== Aspartyl-Leucine ==

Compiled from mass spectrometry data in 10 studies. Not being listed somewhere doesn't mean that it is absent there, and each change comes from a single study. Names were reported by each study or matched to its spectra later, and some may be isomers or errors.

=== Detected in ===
- blood serum (Homo sapiens) | 3 studies
- urine (Homo sapiens) | 2 studies
- jejunum lumen (Homo sapiens) | 1 study
- A549 cells (Homo sapiens) | 1 study
- A549 cells (Homo sapiens with Rickettsia parkeri) | 1 study
- feces (Homo sapiens) | 1 study
- cecal contents (Mus musculus) | 1 study
- cecal contents (Mus musculus with Eggerthella lenta) | 1 study
- large intestine contents (Mus musculus) | 1 study
- large intestine contents (Mus musculus with Eggerthella lenta) | 1 study
- small intestine contents (Mus musculus) | 1 study
- small intestine contents (Mus musculus with Eggerthella lenta) | 1 study
- blood serum (Mus musculus) | 1 study
- brown adipose tissue (Rattus norvegicus) | 1 study
- small intestine lumen (microbial community with Homo sapiens) | 1 study
- stool (microbial community with Homo sapiens) | 1 study